## Ras-interacting protein 1 (RASIP1), Homo sapiens

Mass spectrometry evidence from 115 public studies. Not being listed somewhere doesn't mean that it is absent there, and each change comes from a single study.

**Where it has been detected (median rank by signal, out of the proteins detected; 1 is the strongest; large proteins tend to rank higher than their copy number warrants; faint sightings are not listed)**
* liver sinusoidal endothelial cells; #280 of 6800 (1 study)
* endothelial cells; #370 of 4300 (1 study)
* dermal lymphatic endothelial cells; #520 of 4600 (1 study)
* brain microvascular endothelial cells; #640 of 6500 (2 studies, 470 to 810)
* endothelial colony forming cells; #820 of 8300 (1 study)
* lung endothelial cells; #850 of 8500 (1 study)
* kidney endothelial cells; #850 of 8500 (1 study)
* cardiac endothelial cells; #920 of 8400 (1 study)
* brain endothelial cells; #930 of 8500 (1 study)
* blood outgrowth endothelial cells; #970 of 8300 (1 study)
* lung microvascular endothelial cells; #730 of 4600 (1 study)
* internal thoracic artery endothelial cells; #600 of 3000 (1 study)
* liver endothelial cells; #1000 of 8400 (1 study)
* dermal microvascular endothelial cells; #920 of 6500 (1 study)
* iPSC-derived endothelial cells; #1000 of 6700 (1 study)
* HUVEC; #970 of 6000 (7 studies, 450 to 3900)
* aortic endothelial cells; #1000 of 6100 (2 studies)
* umbilical vein endothelial cells; #1000 of 5400 (5 studies, 590 to 1400)
* coronary artery endothelial cells; #930 of 3900 (4 studies, 570 to 2000)
* spleen; #880 of 3200 (1 study)
* glomeruli; #980 of 3800 (2 studies, 960 to 990)
* glomerulus; #850 of 1900 (3 studies, 750 to 1900)
* ECRF24 cells; #1200 of 3300 (1 study)
* lung; #1200 of 3100 (7 studies, 610 to 2400)
* placental villi; #1200 of 3200 (1 study)
* placental villi (Homo sapiens with Zika virus); #1200 of 3200 (1 study)
* placenta barrier model; #1800 of 7000 (1 study)
* thoracic aorta; #1900 of 6800 (1 study)
* skeletal muscle fibers; #1000 of 1800 (2 studies, 530 to 1500)
* colon submucosa/wall; #1300 of 3000 (1 study)
* lung alveoli; #1100 of 1700 (1 study)
* heart left ventricle; #2200 of 6800 (2 studies, 2100 to 2300)
* MO3.13 cells; #1400 of 2600 (2 studies, 630 to 2100)
* exocrine pancreas; #2400 of 6700 (1 study)
* visceral adipose tissue; #1400 of 2400 (2 studies)
* intestine; #1500 of 2600 (1 study)
* thyroid; #1400 of 2200 (1 study)
* pancreatic islets; #2600 of 6900 (1 study)
* myocardium; #1700 of 2800 (1 study)
* right atrial appendage; #2000 of 3900 (1 study)
* lentoid bodies; #3100 of 8700 (1 study)
* heart; #2200 of 4300 (2 studies, 1900 to 2600)
* subcutaneous adipose tissue; #2200 of 3900 (3 studies, 1300 to 2700)
* skeletal muscle; #2300 of 4100 (2 studies, 1900 to 2700)
* kidney tubulointerstitium; #3000 of 6800 (1 study)
* temporal artery; #2300 of 4200 (1 study)
* right atrium; #2700 of 5200 (2 studies, 2500 to 2900)
* adrenal gland; #3100 of 6900 (2 studies, 2800 to 3500)
* kidney; #2500 of 4500 (3 studies, 1400 to 2900)
* synovial membrane; #3200 of 7000 (1 study)
* colorectal tumor; #3900 of 10000 (1 study)
* left ventricle; #3000 of 5600 (4 studies, 2300 to 3100)
* liver; #2900 of 5400 (4 studies, 1200 to 4600)
* lung tumor; #3300 of 6600 (3 studies, 310 to 3900)
* kidney cortex; #3300 of 6200 (1 study)
* left atrium; #3000 of 5300 (1 study)
* nasal mucosa; #2600 of 4000 (1 study)
* interventricular septum; #3200 of 5400 (1 study)
* skin; #3300 of 5400 (1 study)
* tumor; #3700 of 6200 (1 study)
* kidney tubules; #3400 of 5000 (1 study)
* EA.hy926 cells; #4300 of 7900 (2 studies, 4100 to 4500)
* pancreatic neuroendocrine neoplasm; #4100 of 7000 (1 study)
* head and neck squamous cell carcinoma tumor; #4900 of 9200 (1 study)
* prefrontal cortex; #4800 of 8500 (1 study)
* breast tumor; #4200 of 6700 (1 study)
* medulloblastoma; #4900 of 7700 (2 studies, 4600 to 5300)
* medulloblastoma tumor; #5300 of 8300 (1 study)
* melanoma; #5000 of 7300 (1 study)
* ovarian tumor; #5600 of 8900 (1 study)
* pancreatic tumor; #5200 of 7600 (1 study)

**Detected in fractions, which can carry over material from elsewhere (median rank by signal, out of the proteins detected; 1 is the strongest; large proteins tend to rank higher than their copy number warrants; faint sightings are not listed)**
* cerebral cortex, microvessels; #220 of 6100 (1 study)
* brain microvessels, microvessels; #360 of 1600 (1 study)
* coronary artery endothelial cells, nucleus; #330 of 1200 (1 study)

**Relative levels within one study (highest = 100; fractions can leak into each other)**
* HBMEC/ciB cells plasma membrane 100, HBMEC/ciB cells crude membranes 65, hCMEC/D3 cells plasma membrane 16, hCMEC/D3 cells crude membranes 8
* RCH-ACV cells 100, Kasumi-2 cells 74, SUP-B15 cells 68, COG-LL-319h cells 46, down to MOLT-3 cells 5

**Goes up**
* 24 h after induction vs uninduced, both DMSO vehicle [chromatin fraction of human BLaER1 cells]: 1.9× (n=3)
* wild-type FLI1 overexpression vs empty vector [human MEG-01 megakaryoblastic cells]: quantified only in FLI1 WT (n=4)

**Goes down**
* adrenocortical tumour vs normal adrenal tissue [adrenal gland tissue from children]: 1.6× (n=32)
* triple-negative breast tumor vs matched adjacent non-tumor tissue [surgically resected breast tissue from patients with triple-negative breast cancer]: 2.1× (n=9)
* day 6 vs day 0 of neuronal differentiation [H9 human embryonic stem cells differentiating into induced neurons by NGN2 induction]: 1.4× (n=2)
* day 8 vs day 0 of neuronal differentiation [H9 human embryonic stem cells differentiating into induced neurons by NGN2 induction]: 2.1× (n=2)
* day 10 vs day 0 of neuronal differentiation [H9 human embryonic stem cells differentiating into induced neurons by NGN2 induction]: 2× (n=2)
* day 12 vs day 0 of neuronal differentiation [H9 human embryonic stem cells differentiating into induced neurons by NGN2 induction]: 1.7× (n=2)
* lung tumor vs normal tumor-adjacent tissue [lung tissue of non-small cell lung cancer patients]: 5.1× (n=25)
* fibroid vs myometrium [uterine fibroid tissue from women undergoing surgery vs uterine myometrium tissue from women undergoing surgery for uterine fibroids]: 1.5× (n=39)

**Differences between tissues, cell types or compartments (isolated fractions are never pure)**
* primary adipocytes vs stromal vascular fraction [Homo sapiens]: 3.7× lower (n=7)
* epithelium overlying fibroblastic foci vs IPF alveoli [laser-capture microdissected formalin-fixed lung tissue from humans]: quantified only in IPF alveoli (n=11)
* fibroblastic foci vs IPF alveoli [laser-capture microdissected formalin-fixed lung tissue from humans]: quantified only in IPF alveoli (n=12)
* HBMEC/ciB vs hCMEC/D3 plasma membrane [Homo sapiens plasma membrane]: 5.3× higher (n=3)
* immortalized HCMEC/D3 cells vs primary HBMVEC [Homo sapiens]: 20× lower (n=3)
* whole adipose tissue vs stromal vascular fraction [Homo sapiens]: 1.7× lower (n=7)

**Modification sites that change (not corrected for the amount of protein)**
* S322 phosphorylation (Q5U651): VEGFA (5 min) vs untreated [human coronary artery endothelial cells in culture]: 2.7× higher (n=4)
* S322 phosphorylation (Q5U651): cisplatin for 24 h vs untreated, V5-CT45 cells [human OVCAR5 ovarian cancer cells]: quantified only in CT45 untreated (n=4)
* S419 phosphorylation (Q5U651): calcium ionophore-derived EVs (30 min) vs PBS [human HMEC-1 microvascular endothelial cells]: 2.4× lower (n=3)
* S800 phosphorylation (Q5U651): 8 days vs 0 min of differentiation [human pluripotent stem cells differentiating into cerebral organoids]: 1.7× lower (n=4)
* S90 phosphorylation (Q5U651): calcium ionophore-derived EVs (30 min) vs PBS [human HMEC-1 microvascular endothelial cells]: 1.5× lower (n=3)